# Cyclin-dependent kinase 2 homolog (PF3D7_1014400) in Plasmodium falciparum

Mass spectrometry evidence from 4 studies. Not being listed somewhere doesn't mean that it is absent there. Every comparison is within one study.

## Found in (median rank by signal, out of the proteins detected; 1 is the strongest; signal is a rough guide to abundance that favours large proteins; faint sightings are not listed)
- asexual blood stage (Plasmodium falciparum with Homo sapiens); #1600 of 5900 (1 study)
- stage V gametocytes; #1300 of 2300 (1 study)
- cultured cells; #2300 of 3600 (1 study)
- gametocytes; #2700 of 4300 (1 study)